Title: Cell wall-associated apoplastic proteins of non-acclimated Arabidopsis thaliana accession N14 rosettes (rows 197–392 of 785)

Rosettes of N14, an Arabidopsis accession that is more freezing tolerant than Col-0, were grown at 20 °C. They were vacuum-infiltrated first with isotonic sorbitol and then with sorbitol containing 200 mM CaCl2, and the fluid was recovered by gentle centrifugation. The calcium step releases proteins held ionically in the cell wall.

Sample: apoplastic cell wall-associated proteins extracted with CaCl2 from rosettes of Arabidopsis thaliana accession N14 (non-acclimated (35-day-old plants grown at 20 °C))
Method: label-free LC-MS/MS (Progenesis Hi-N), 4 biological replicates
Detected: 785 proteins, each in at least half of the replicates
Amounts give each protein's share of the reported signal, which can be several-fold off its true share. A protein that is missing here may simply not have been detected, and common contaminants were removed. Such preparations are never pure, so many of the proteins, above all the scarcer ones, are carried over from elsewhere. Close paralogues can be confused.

rank	gene_name	accession	protein_name	share (%)
197	At4g24780	Q9C5M8	Probable pectate lyase 18	0.046
198	CRSP	Q9LNU1	CO(2)-response secreted protease	0.046
199	TKL-1	Q8RWV0	Transketolase-1, chloroplastic	0.046
200	GRXS12	Q8LBS4	Monothiol glutaredoxin-S12, chloroplastic	0.046
201	At5g06290	Q9C5R8	2-Cys peroxiredoxin BAS1-like, chloroplastic	0.045
202	ATTI2	O22866	Defensin-like protein 193	0.045
203	BCA1	P27140	Beta carbonic anhydrase 1, chloroplastic	0.045
204	TGG2	Q9C5C2	Myrosinase 2	0.045
205	XTH24	P24806	Xyloglucan endotransglucosylase/hydrolase protein 24	0.044
206	EXPA1	Q9C554	Expansin-A1	0.044
207	PAE2	F4I839	Pectin acetylesterase 2	0.043
208	CSD2	O78310	Superoxide dismutase [Cu-Zn] 2, chloroplastic	0.043
209	CHI	O24603	Endochitinase CHI	0.043
210	LTP4	Q9LLR6	Non-specific lipid-transfer protein 4	0.041
211	CuAOgamma2	Q9M2B9	Amine oxidase [copper-containing] gamma 2	0.041
212	At2g43620	O22841	Endochitinase At2g43620	0.04
213	NDK1	P39207	Nucleoside diphosphate kinase 1	0.04
214	ENODL14	Q9SK27	Early nodulin-like protein 14	0.039
215	AT5G11720.1	AT5G11720.1	Glycosyl hydrolases family 31 protein	0.039
216	PME61	Q9FK05	Probable pectinesterase/pectinesterase inhibitor 61	0.039
217	RIDA	Q94JQ4	Reactive Intermediate Deaminase A, chloroplastic	0.038
218	At5g63180	Q93Z25	Probable pectate lyase 22	0.038
219	RBG8	Q03251	Glycine-rich RNA-binding protein 8	0.038
220	At3g18050	AT3G18050	unknown protein	0.038
221	RBCS-1B	P10796	Ribulose bisphosphate carboxylase small subunit 1B, chloroplastic	0.038
222	SBTI1.1	Q84WS0	Subtilisin-like protease SBT1.1	0.038
223	PRXIIE	Q949U7	Peroxiredoxin-2E, chloroplastic	0.037
224	THI1	Q38814	Thiamine thiazole synthase, chloroplastic	0.037
225	TCTP1	P31265	Translationally-controlled tumor protein 1	0.037
226	At1g78040	AT1G78040	Pollen Ole e 1 allergen and extensin family protein	0.036
227	FLA8	O22126	Fasciclin-like arabinogalactan protein 8	0.036
228	At1g28600	Q94F40	GDSL esterase/lipase At1g28600	0.036
229	SSL11	P92976	Protein STRICTOSIDINE SYNTHASE-LIKE 11	0.036
230	PSRP2	Q8VYM4	Small ribosomal subunit protein cS22	0.035
231	At1g65900	AT1G65900	unknown protein	0.035
232	At2g03980	Q9SIF5	GDSL esterase/lipase At2g03980	0.035
233	ASD1	Q9SG80	Alpha-L-arabinofuranosidase 1	0.035
234	At4g22485	AT4G22485	Bifunctional inhibitor/lipid-transfer protein/seed storage 2S albumin superfamily protein	0.035
235	At1g53240	Q9ZP06	Malate dehydrogenase 1, mitochondrial	0.034
236	CuAOgamma1	Q8H1H9	Amine oxidase [copper-containing] gamma 1	0.034
237	FKBP16-4	Q9SR70	Peptidyl-prolyl cis-trans isomerase FKBP16-4, chloroplastic	0.034
238	FAD-OXR	Q9SUC6	Berberine bridge enzyme-like 22	0.034
239	QCT	Q84WV9	Glutaminyl-peptide cyclotransferase	0.034
240	SCPL20	Q8L7B2	Serine carboxypeptidase-like 20	0.034
241	CFBP1	P25851	Fructose-1,6-bisphosphatase 1, chloroplastic	0.033
242	CYP20-3	P34791	Peptidyl-prolyl cis-trans isomerase CYP20-3, chloroplastic	0.033
243	At2g24280	AT2G24280	alpha/beta-Hydrolases superfamily protein	0.033
244	CP31A	Q04836	31 kDa ribonucleoprotein, chloroplastic	0.033
245	CYTC-2	Q9T0G2	Cytochrome c-2	0.033
246	EXPA6	Q38865	Expansin-A6	0.032
247	AT5G36700.1	AT5G36700.1	2-phosphoglycolate phosphatase 1	0.032
248	RRF	Q9M1X0	Ribosome-recycling factor, chloroplastic	0.032
249	GDCST	O65396	Aminomethyltransferase, mitochondrial	0.032
250	AT3G47800.1	AT3G47800.1	Galactose mutarotase-like superfamily protein	0.032
251	TL29	P82281	Thylakoid lumenal 29 kDa protein, chloroplastic	0.032
252	NCER2	Q304B9	Neutral ceramidase 2	0.031
253	GLX1	O65398	Lactoylglutathione lyase GLX1	0.031
254	At4g12390	AT4G12390	pectin methylesterase inhibitor 1	0.03
255	AOR	Q9ZUC1	NADPH-dependent alkenal/one oxidoreductase, chloroplastic	0.03
256	At3g12390	Q9LHG9	Nascent polypeptide-associated complex subunit alpha-like protein 1	0.03
257	PAP29	Q9FMK9	Probable inactive purple acid phosphatase 29	0.03
258	LTP10	Q9LZV9	Non-specific lipid-transfer protein 10	0.029
259	AGAL2	Q8RX86	Alpha-galactosidase 2	0.029
260	At4g36190	AT4G36190	Serine carboxypeptidase S28 family protein	0.029
261	At3g05180	Q9MAA1	GDSL esterase/lipase At3g05180	0.029
262	At5g10770	Q8S9J6	Aspartyl protease family protein At5g10770	0.029
263	EXL2	Q9FE06	Protein EXORDIUM-like 2	0.028
264	At3g61490	AT3G61490	Pectin lyase-like superfamily protein	0.028
265	At3g48460	Q9STM6	GDSL esterase/lipase At3g48460	0.028
266	CP29B	Q9ZUU4	RNA-binding protein CP29B, chloroplastic	0.027
267	PSBQ2	Q41932	Oxygen-evolving enhancer protein 3-2, chloroplastic	0.027
268	atpB	P19366	ATP synthase subunit beta, chloroplastic	0.027
269	At1g73620	AT1G73620	Pathogenesis-related thaumatin superfamily protein	0.027
270	At5g12950	AT5G12950	Putative glycosyl hydrolase of unknown function (DUF1680)	0.026
271	At4g10300	AT4G10300	RmlC-like cupins superfamily protein	0.026
272	GSA1	P42799	Glutamate-1-semialdehyde 2,1-aminomutase 1, chloroplastic	0.026
273	RPS6B	P51430	Small ribosomal subunit protein eS6y	0.026
274	BGAL3	Q9SCV9	Beta-galactosidase 3	0.026
275	PSBO1	P23321	Oxygen-evolving enhancer protein 1-1, chloroplastic	0.026
276	PPA6	Q9LXC9	Soluble inorganic pyrophosphatase 6, chloroplastic	0.026
277	GSA2	Q42522	Glutamate-1-semialdehyde 2,1-aminomutase 2, chloroplastic	0.026
278	AIR12	Q94BT2	Auxin-induced in root cultures protein 12	0.025
279	FLA4	Q9SNC3	Fasciclin-like arabinogalactan protein 4	0.025
280	BCCP1	Q42533	Biotin carboxyl carrier protein of acetyl-CoA carboxylase 1, chloroplastic	0.025
281	At4g21620	AT4G21620	glycine-rich protein	0.025
282	At1g33610	AT1G33610	Leucine-rich repeat (LRR) family protein	0.025
283	MP3	Q9SK39	Probable steroid-binding protein 3	0.025
284	EXPA8	O22874	Expansin-A8	0.025
285	COR15B	Q9SIN5	Protein COLD-REGULATED 15B, chloroplastic	0.025
286	NIR1	Q39161	Ferredoxin--nitrite reductase, chloroplastic	0.025
287	XCP2	Q9LM66	Cysteine protease XCP2	0.025
288	MDH1	P93819	Malate dehydrogenase 1, cytoplasmic	0.024
289	PAE9	B9DFR3	Pectin acetylesterase 9	0.024
290	At3g14920	AT3G14920	Peptide-N4-(N-acetyl-beta-glucosaminyl)asparagine amidase A protein	0.023
291	XTH6	Q8LF99	Probable xyloglucan endotransglucosylase/hydrolase protein 6	0.023
292	PAP26	Q949Y3	Bifunctional purple acid phosphatase 26	0.023
293	PME51	Q9LXD9	Probable pectinesterase/pectinesterase inhibitor 51	0.023
294	FLA13	Q9FFH6	Fasciclin-like arabinogalactan protein 13	0.023
295	PME34	Q9M3B0	Probable pectinesterase/pectinesterase inhibitor 34	0.023
296	PME35	Q9LYT5	Probable pectinesterase/pectinesterase inhibitor 35	0.023
297	NADP-ME2	Q9LYG3	NADP-dependent malic enzyme 2	0.022
298	At3g62820	AT3G62820	Plant invertase/pectin methylesterase inhibitor superfamily protein	0.022
299	FBA3	Q9ZU52	Fructose-bisphosphate aldolase 3, chloroplastic	0.022
300	RPE	Q9SAU2	Ribulose-5-phosphate-3-epimerase, chloroplastic	0.022
301	BAS1	Q96291	2-Cys peroxiredoxin BAS1, chloroplastic	0.022
302	CHI1	P41088	Chalcone--flavanone isomerase 1	0.021
303	XTH31	P93046	Xyloglucan endotransglucosylase/hydrolase protein 31	0.021
304	EXL1	Q9C6E4	Protein EXORDIUM-like 1	0.021
305	APS1	P55228	Glucose-1-phosphate adenylyltransferase small subunit, chloroplastic	0.021
306	MDAR1	Q9LFA3	Monodehydroascorbate reductase 1, peroxisomal	0.021
307	SCPL13	Q8H780	Serine carboxypeptidase-like 13	0.021
308	FLA9	Q9ZWA8	Fasciclin-like arabinogalactan protein 9	0.02
309	At1g12570	AT1G12570	Glucose-methanol-choline (GMC) oxidoreductase family protein	0.02
310	SBT4.14	Q9LLL8	Subtilisin-like protease SBT4.14	0.02
311	GLDP2	O80988	Glycine dehydrogenase (decarboxylating) 2, mitochondrial	0.02
312	EXPA10	Q9LDR9	Expansin-A10	0.02
313	BDX	Q8LAR0	Protein BIIDXI	0.02
314	At1g13930	Q9XI93	Nodulin-related protein 2	0.02
315	DHAR1	Q9FWR4	Glutathione S-transferase DHAR1, mitochondrial	0.02
316	RALF23	Q9LUS7	Rapid alkalinization factor 23	0.019
317	At4g23500	AT4G23500	Pectin lyase-like superfamily protein	0.019
318	GSTU19	Q9ZRW8	Glutathione S-transferase U19	0.019
319	MLP43	Q9SSK5	MLP-like protein 43	0.019
320	EXPA3	O80932	Expansin-A3	0.019
321	OASA1	P47998	Cysteine synthase 1	0.019
322	At4g22505	AT4G22505	Bifunctional inhibitor/lipid-transfer protein/seed storage 2S albumin superfamily protein	0.019
323	BGLU40	Q9FZE0	Beta-glucosidase 40	0.019
324	HEMC	Q43316	Porphobilinogen deaminase, chloroplastic	0.018
325	ML3	Q9FF98	MD-2-related lipid-recognition protein 3	0.018
326	CYS5	Q41916	Cysteine proteinase inhibitor 5	0.018
327	EXLA2	Q9SVE5	Expansin-like A2	0.018
328	XTH33	Q8LC45	Probable xyloglucan endotransglucosylase/hydrolase protein 33	0.018
329	NDPK2	O64903	Nucleoside diphosphate kinase II, chloroplastic	0.018
330	At5g19240	Q84VZ5	Uncharacterized GPI-anchored protein At5g19240	0.018
331	PER50	Q43731	Peroxidase 50	0.017
332	CPN20	O65282	20 kDa chaperonin, chloroplastic	0.017
333	GRP3	Q9SL15	Glycine-rich protein 3	0.017
334	At5g41050	AT5G41050	Pollen Ole e 1 allergen and extensin family protein	0.016
335	PCAP1	Q96262	Plasma membrane-associated cation-binding protein 1	0.016
336	CPN60A1	P21238	Chaperonin 60 subunit alpha 1, chloroplastic	0.016
337	RBG7	Q03250	Glycine-rich RNA-binding protein 7	0.016
338	NDPK3	O49203	Nucleoside diphosphate kinase III, chloroplastic/mitochondrial	0.016
339	GSTU20	Q8L7C9	Glutathione S-transferase U20	0.016
340	APM1	Q8VZH2	Aminopeptidase M1	0.016
341	ENODL15	Q9SZ51	Early nodulin-like protein 15	0.016
342	CML13	Q94AZ4	Probable calcium-binding protein CML13	0.016
343	At4g30140	Q9SZW7	GDSL esterase/lipase At4g30140	0.016
344	CICDH	Q9SRZ6	Cytosolic isocitrate dehydrogenase [NADP]	0.015
345	GDPDL1	Q7Y208	Glycerophosphodiester phosphodiesterase GDPDL1	0.015
346	AT5G66920.1	AT5G66920.1	SKU5 similar 17	0.015
347	EBP1	Q96327	ERBB-3 BINDING PROTEIN 1	0.015
348	LOS1	Q9ASR1	Elongation factor 2	0.015
349	SKU5	Q9SU40	Monocopper oxidase-like protein SKU5	0.015
350	XYN5	A0A1P8B8F8	Endo-1,4-beta-xylanase 5	0.015
351	EIF2B	Q41969	Eukaryotic translation initiation factor 2 subunit beta	0.015
352	SCPL51	Q67Y83	Serine carboxypeptidase-like 51	0.014
353	XTH22	Q38857	Xyloglucan endotransglucosylase/hydrolase protein 22	0.014
354	TL17	P81760	Thylakoid lumenal 17.4 kDa protein, chloroplastic	0.014
355	VPS33	Q94KJ7	Vacuolar protein-sorting-associated protein 33 homolog	0.014
356	ENO2	P25696	Bifunctional enolase 2/transcriptional activator	0.014
357	At2g20420	O82662	Succinate--CoA ligase [ADP-forming] subunit beta, mitochondrial	0.014
358	XTH17	O80803	Probable xyloglucan endotransglucosylase/hydrolase protein 17	0.014
359	GAPA1	P25856	Glyceraldehyde-3-phosphate dehydrogenase GAPA1, chloroplastic	0.013
360	SBT2.6	Q9SZV5	Subtilisin-like protease SBT2.6	0.013
361	LAP2	Q944P7	Leucine aminopeptidase 2, chloroplastic	0.013
362	At1g02335	Q9FZ27	Germin-like protein subfamily 2 member 2	0.013
363	CBBY	Q94K71	CBBY-like protein	0.013
364	At1g78860	Q9ZVA5	EP1-like glycoprotein 4	0.013
365	PER32	Q9LHB9	Peroxidase 32	0.013
366	At2g15320	AT2G15320	Leucine-rich repeat (LRR) family protein	0.013
367	At5g55050	Q9FIA1	GDSL esterase/lipase At5g55050	0.013
368	At3g26380	AT3G26380	Melibiase family protein	0.013
369	PAG1	O23715	Proteasome subunit alpha type-3	0.013
370	SCPL34	Q0WPR4	Serine carboxypeptidase-like 34	0.013
371	At3g25700	AT3G25700	Eukaryotic aspartyl protease family protein	0.013
372	ESM1	Q9LJG3	GDSL esterase/lipase ESM1	0.013
373	At2g22230	AT2G22230	Thioesterase superfamily protein	0.013
374	CAT2	P25819	Catalase-2	0.013
375	At1g24360	P33207	3-oxoacyl-[acyl-carrier-protein] reductase, chloroplastic	0.013
376	PAE6	Q84JS1	Pectin acetylesterase 6	0.013
377	At5g57330	AT5G57330	Galactose mutarotase-like superfamily protein	0.012
378	At5g67130	Q93XX5	PI-PLC X domain-containing protein At5g67130	0.012
379	At3g47000	AT3G47000	Glycosyl hydrolase family protein	0.012
380	At1g32060	P25697	Phosphoribulokinase, chloroplastic	0.012
381	RPSaA	Q08682	Small ribosomal subunit protein uS2z	0.012
382	EMB2360	P42770	Glutathione reductase, chloroplastic	0.012
383	At1g30720	Q9SA87	Berberine bridge enzyme-like 10	0.012
384	UGP2	Q9M9P3	UTP--glucose-1-phosphate uridylyltransferase 2	0.012
385	At5g44390	Q9FKU9	Berberine bridge enzyme-like 25	0.012
386	NAGLU	Q9FNA3	Alpha-N-acetylglucosaminidase	0.012
387	PER3	O23044	Peroxidase 3	0.012
388	PGK3	Q9SAJ4	Phosphoglycerate kinase 3, cytosolic	0.011
389	LPD2	F4JLP5	Dihydrolipoyl dehydrogenase 2, chloroplastic	0.011
390	FBA8	Q9LF98	Fructose-bisphosphate aldolase 8, cytosolic	0.011
391	GRXC2	Q9FNE2	Glutaredoxin-C2	0.011
392	At1g18250	P50699	Thaumatin-like protein	0.011